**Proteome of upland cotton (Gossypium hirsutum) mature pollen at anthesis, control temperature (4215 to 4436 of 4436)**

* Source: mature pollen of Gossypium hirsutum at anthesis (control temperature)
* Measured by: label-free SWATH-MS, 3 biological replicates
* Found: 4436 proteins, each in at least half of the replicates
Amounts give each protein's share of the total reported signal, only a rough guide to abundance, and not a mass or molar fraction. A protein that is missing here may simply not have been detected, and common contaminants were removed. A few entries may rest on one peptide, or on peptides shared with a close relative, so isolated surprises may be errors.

id	description	abundance (ppm)
LOC107910598	Pumilio homolog 5	2
A0A1U8JA26		2
LOC107940261	Probable arabinosyltransferase ARAD1	2
LOC107961836	(S)-2-hydroxy-acid oxidase	2
LOC107899649	V-type proton ATPase subunit G	2
LOC107938131	Endoplasmin homolog	2
LOC107914081	50S ribosomal protein L13	2
LOC107938393	diphthine methyl ester synthase	2
LOC107890703	Uncharacterized protein isoform X2	1.9
LOC107927979	Uncharacterized protein	1.9
LOC107891610	PHD finger-like domain-containing protein 5A	1.9
MPK28	mitogen-activated protein kinase	1.9
LOC107905088	Cytochrome c oxidase subunit 6b-1	1.9
TPS1	(+)-delta-cadinene synthase	1.9
LOC107962619	DUF3119 family protein	1.9
LOC107925098	Berberine bridge enzyme-like 7	1.9
A0A1U8IX03		1.9
LOC107926717	malate dehydrogenase	1.9
LOC107926271	Calmodulin-binding protein 60 B	1.9
LOC107889602	60S ribosomal protein L12-3	1.9
LOC107934003	GBF-interacting protein 1-like isoform X2	1.8
A0A1U8K420		1.8
LOC107927966	amidophosphoribosyltransferase	1.8
A0A1U8PMU3		1.8
LOC107922216	Pentatricopeptide repeat-containing protein At1g80270, mitochondrial	1.8
LOC107888802	DNA damage-repair/toleration protein DRT102	1.8
LOC107961921	GDSL esterase/lipase At5g33370	1.8
LOC107958051	Ran-binding protein 1 homolog b	1.8
A0A1U8N0W2		1.8
LOC107904796	Protein unc-13 homolog	1.8
LOC107945095	RNA-binding protein Y14	1.8
LOC107904328	Dirigent protein	1.8
LOC107927987	Probable carboxylesterase 12	1.8
LOC107907129	non-specific serine/threonine protein kinase	1.8
LOC107925838	Ankyrin repeat and SAM domain-containing protein 6 isoform X1	1.8
LOC107935017	Polyadenylate-binding protein	1.8
LOC107903525	Universal stress protein PHOS32 isoform X1	1.8
LOC107912700	Protein CROWDED NUCLEI 1	1.8
LOC107936782	Replication protein A 14 kDa subunit B	1.8
LOC107924418	Nucleolar protein 56	1.7
LOC107927097	Transcription initiation factor TFIID subunit 15b	1.7
LOC107906055	U6 snRNA-associated Sm-like protein LSm1	1.7
LOC107962338	sarcosine oxidasee (formaldehyde-forming)	1.7
LOC107917832	40S ribosomal protein S8	1.7
LOC107943419	DUF642 domain-containing protein	1.7
LOC107959013	Exosome complex component RRP41-like	1.7
A0A1U8HI02		1.7
LOC107948228	Large ribosomal subunit protein mL46	1.7
LOC107914011	Mitochondrial phosphate carrier protein 3, mitochondrial	1.7
LOC107953946	Expansin	1.7
A0A1U8NSA9		1.7
LOC107908474	26S proteasome non-ATPase regulatory subunit 1 homolog	1.7
LOC107892032	Cleavage stimulating factor 64	1.7
LOC107908853	NAD-dependent deacetylase sir2A	1.7
LOC107906692	Ferredoxin	1.7
LOC107949224	Protein FAR1-RELATED SEQUENCE	1.7
A0A1U8K0C8		1.7
LOC107950700	DNA-(apurinic or apyrimidinic site) endonuclease	1.7
Q6VAF4	Tubulin beta-9 chain	1.6
A0A1U8KXK4		1.6
LOC107952035	Aldehyde dehydrogenase	1.6
LOC107948371	Translin	1.6
LOC107904275	Ribosomal RNA-processing protein 42	1.6
Q9AXG0	Ribulose bisphosphate carboxylase/oxygenase activase, chloroplastic	1.6
LOC107920828	Uncharacterized protein	1.6
LOC107938830	Protein CREG2	1.6
LOC107932901	Uncharacterized protein	1.6
LOC107935074	Transmembrane emp24 domain-containing protein p24delta3	1.6
C4PBL7	beta-fructofuranosidase	1.6
petA	Cytochrome f	1.6
LOC107937948	Two-on-two hemoglobin-3	1.6
A0A1U8M5Q2		1.6
LOC107933623	Snakin-2 isoform X1	1.6
A0A1U8L9K0		1.6
LOC107925122	Ubiquitin domain-containing protein 7SL RNA1	1.6
LOC107898632	Proteasome subunit beta	1.5
LOC107963813	Ribulose bisphosphate carboxylase small subunit, chloroplastic	1.5
LOC107896015	Vacuolar sorting protein 39	1.5
LOC107928250	Single-stranded DNA-binding protein WHY2, mitochondrial	1.5
LOC107955304	indole-3-glycerol-phosphate synthase	1.5
LOC107933373	Cleavage and polyadenylation specificity factor subunit 6	1.5
LOC107891322	Uncharacterized protein	1.5
LOC107901650	ER membrane protein complex subunit 4	1.5
LOC107886867	Mitochondrial import receptor subunit TOM40-1	1.5
LOC107935985	Protein FATTY ACID EXPORT 3, chloroplastic isoform X1	1.5
LOC107936146	60S ribosome subunit biogenesis protein NIP7 homolog	1.5
LOC107928581	Preprotein translocase subunit SECE1	1.5
A0A1U8IZ48		1.5
A0A1U8IGV5		1.4
LOC107932162	Pre-mRNA-processing factor 19	1.4
LOC107911820	chorismate mutase	1.4
LOC107928880	Histone deacetylase	1.4
LOC107930044	Superoxide dismutase copper chaperone	1.4
LOC107946090	SWIM-type domain-containing protein	1.4
LOC107915126	Histone H1	1.4
A0A1U8MSF4		1.4
LOC107924745	ATP-dependent Clp protease proteolytic subunit	1.4
LOC107928135	Momilactone A synthase	1.4
LOC107914078	Uncharacterized protein	1.4
LOC107960281	Translation initiation factor eIF2B subunit alpha	1.4
LOC107926886	SWR1-complex protein 4 isoform X2	1.4
A0A1U8P8V4		1.3
LOC107920229	Lipoyl synthase, mitochondrial	1.3
LOC107924820	Photosystem I assembly factor PSA3, chloroplastic	1.3
LOC107936360	Translin-associated protein X isoform X2	1.3
LOC107933243	Ribosomal protein L19	1.3
LOC107913370	Probable plastid-lipid-associated protein 12, chloroplastic isoform X1	1.3
LOC107942537	Chaperone protein dnaJ 13	1.3
A0A1U8NLJ9		1.3
LOC107943927	Cytochrome c oxidase subunit 6b-1	1.3
LOC107908472	60S ribosomal protein L13a-4	1.3
LOC107924534	60S ribosomal protein L13a-4	1.3
LOC107959854	Universal stress protein A-like protein	1.2
LOC107917837	Isopentenyl-diphosphate delta-isomerase	1.2
LOC121203067	LOW QUALITY PROTEIN: bifunctional protein FolD 4, chloroplastic-like	1.2
LOC107887365	Nodulin-like protein	1.2
LOC107904771	Transmembrane protein	1.2
A0A1U8LVP9		1.2
LOC107945978	DNA damage-repair/toleration protein DRT102	1.2
LOC107886456	Nuclear pore complex protein NUP54	1.2
LOC107920262	ATP-dependent Clp protease ATP-binding subunit CLPT2, chloroplastic	1.2
LOC107935376	Beta-glucosidase 46 isoform X1	1.2
LOC107901141	60S ribosomal protein L31-like	1.2
LOC107899247	signal-recognition-particle GTPase	1.2
LOC107929922	Protein FATTY ACID EXPORT 2, chloroplastic	1.2
LOC107963659	AT-hook motif nuclear-localized protein	1.2
LOC107937273	Probable polygalacturonase At1g80170	1.2
LOC107947319	Heat shock protein 83	1.1
LOC107958823	Suppressor of mec-8 and unc-52 protein homolog 2	1.1
LOC107906960	Probable transcriptional regulatory protein At2g25830	1.1
LOC107918117	DnaJ homolog subfamily B member 13	1.1
LOC107926824	GRF1-interacting factor 1 isoform X1	1.1
LTP7	Non-specific lipid-transfer protein	1.1
A0A1U8IYM1		1
LOC107900816	LOW QUALITY PROTEIN: GTPase LSG1-2	1
LOC107960257	Uncharacterized protein ycf23	1
LOC107891394	Uncharacterized protein	1
LOC107912675	60S ribosomal protein L18a	1
LOC107920255	WD40 repeat-containing protein SMU1	1
LOC107910145	Protein SPIRAL1-like 1	0.99
LOC107906295	UDP-glycosyltransferase 87A1	0.99
LOC107905236	Transcription factor VIP1	0.95
LOC107954710	Zinc finger CCCH domain-containing protein 3	0.93
A0A1U8I7S3		0.93
LOC107939311	Triose phosphate/phosphate translocator, non-green plastid, chloroplastic isoform X2	0.92
LOC107945474	Uncharacterized protein	0.92
LOC107959377	Flagellar radial spoke protein 5 isoform X1	0.9
LOC107926839	AT-hook motif nuclear-localized protein	0.89
LOC107941809	GDSL esterase/lipase At1g29660	0.87
LOC107934208	Protein TONNEAU 1a	0.87
LOC107951304	NifU-like protein 1, chloroplastic	0.86
LOC107930054	Thylakoid lumenal 15 kDa protein 1, chloroplastic	0.86
A0A1U8PQC2		0.85
LOC107925236	Clathrin light chain	0.85
LOC107952038	Aspartic proteinase Asp1	0.85
LOC107899967	SNW/SKI-interacting protein A	0.84
LOC107950517	Thylakoid lumenal 19 kDa protein, chloroplastic	0.84
LOC107953666	40S ribosomal protein S20-2	0.83
LOC107890446	starch synthase	0.83
LOC107912414	Isoamylase 2, chloroplastic-like	0.82
LOC107887214	Uncharacterized protein	0.82
LOC107905868	Chlorophyll a-b binding protein, chloroplastic	0.81
LOC107890561	Endochitinase EP3	0.8
LOC107938341	Actin-related protein 7	0.79
LOC107962752	Elongation factor Ts, mitochondrial	0.79
LOC107926033	Titin homolog isoform X2	0.78
A0A1U8K9I2		0.78
LOC107962818	Desumoylating isopeptidase 1	0.77
LOC107962605	Methyl-CpG-binding domain-containing protein 11	0.77
LOC107904245	Exocyst complex component Sec8	0.76
LOC107920020	Zeta-carotene desaturase	0.75
LOC107932637	Mitochondrial arginine transporter BAC2 isoform X1	0.73
LOC107932668	Protein FERTILITY RESTORER RF2, mitochondrial isoform X1	0.71
LOC107904364	Large ribosomal subunit protein bL9c	0.7
LOC107946084	WD repeat-containing protein GTS1	0.69
LOC107909482	Aspartyl protease family protein 1	0.69
LOC107925905	S-(hydroxymethyl)glutathione dehydrogenase	0.68
LOC107899697	Large ribosomal subunit protein mL54	0.67
A0A1U8Q057		0.67
LOC107951262	Cleavage and polyadenylation specificity factor subunit 6	0.67
A0A1U8NQY1		0.67
LOC107922475	alcohol dehydrogenase	0.65
LOC107950603	Glycosyltransferase	0.63
LOC107891924	HECT-type E3 ubiquitin transferase	0.62
LOC107960079	Transmembrane emp24 domain-containing protein p24delta9	0.62
LOC107912942	Delta(3,5)-Delta(2,4)-dienoyl-CoA isomerase, peroxisomal	0.6
LOC107888701	Glyceraldehyde-3-phosphate dehydrogenase	0.6
LOC107932815	Transmembrane protein	0.57
LOC107920497	Ubiquitin receptor RAD23	0.57
U5HTS8		0.56
LOC107943609	Uncharacterized protein LOC107943609	0.55
LOC107946070	O-methyltransferase 1, chloroplastic	0.55
LOC107954999	Glucose-1-phosphate adenylyltransferase	0.53
LOC107927755	26S proteasome non-ATPase regulatory subunit 1 homolog	0.51
A0A1U8PLJ3		0.5
LOC107947241	Protein DEFECTIVE IN MERISTEM SILENCING 3 isoform X2	0.5
LOC107932403	Ubiquitin receptor RAD23	0.48
LOC107910223	Protein DCL homolog, chloroplastic isoform X1	0.48
LOC107914591	60S ribosomal protein L5	0.46
LOC107945476	Protein Mpv17	0.46
A0A1U8HUJ5		0.45
LOC107920602	V-type proton ATPase subunit G	0.44
LOC107924373	Regulator of nonsense transcripts UPF3 isoform X3	0.43
LOC107930855	Beta-galactosidase	0.43
LOC107955246	Uncharacterized protein isoform X1	0.42
LOC107954949	Heat shock protein 90-6, mitochondrial	0.42
LOC107939360	26S proteasome non-ATPase regulatory subunit 1 homolog	0.41
LOC107908555	Ras-related protein RABA2a	0.38
A0A1U8IR80		0.37
LOC107920143	Zinc finger CCCH domain-containing protein 37 isoform X1	0.34
LOC107915913	Protein DMP2	0.33
LOC107922595	40S ribosomal protein S8	0.32
LOC107922717	Uncharacterized protein	0.32
A0A1U8P4C2		0.31
LOC107933306	Translocase of chloroplast 159, chloroplastic	0.28
LOC107959255	FHA domain-containing protein	0.28
LOC107948928	GrpE protein homolog	0.27
LOC107918493	Uncharacterized protein isoform X4	0.26
LOC107922054	Zinc finger CCCH domain-containing protein 17	0.26
A0A1U8MSM9		0.17
LOC107901956	ATP synthase gamma chain, chloroplastic	0.16
LOC107915278	Calvin cycle protein CP12-3, chloroplastic	0.085